Dynein-2 co-purification with GFP-WDR34 p.R182W versus wild type in human RPE1 WDR34-knockout cells

WDR34 (DYNC2I2) is one of the two intermediate chains of dynein-2, the retrograde intraflagellar transport motor of primary cilia. The skeletal-ciliopathy variant p.R182W was stably expressed as a GFP fusion in RPE1 cells lacking WDR34, alongside wild-type GFP-WDR34. Protein complexes were cross-linked with DSP and captured on GFP-Trap beads.

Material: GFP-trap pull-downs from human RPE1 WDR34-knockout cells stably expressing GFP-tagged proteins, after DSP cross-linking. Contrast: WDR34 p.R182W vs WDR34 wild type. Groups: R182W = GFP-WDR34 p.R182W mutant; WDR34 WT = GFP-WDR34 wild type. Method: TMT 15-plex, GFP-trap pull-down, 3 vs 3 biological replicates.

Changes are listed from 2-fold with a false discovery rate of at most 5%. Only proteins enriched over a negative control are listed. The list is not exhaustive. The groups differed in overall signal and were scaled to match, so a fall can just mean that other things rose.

Of 3532 proteins tested, none was higher and 2 lower in “R182W” than in “WDR34 WT”.

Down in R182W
{"Symbol": "DYNLRB1", "Description": "Dynein light chain roadblock-type 1", "Factor": "8.9x"}
{"Symbol": "DYNC2I2", "Description": "Cytoplasmic dynein 2 intermediate chain 2", "Factor": "3.1x"}

The roadblock-type light chain DYNLRB1 shows a strong reduction. Less of the WDR34 bait itself was also recovered, so part of this difference reflects a lower bait amount. The loss of DYNLRB1 is nonetheless larger than the drop in bait.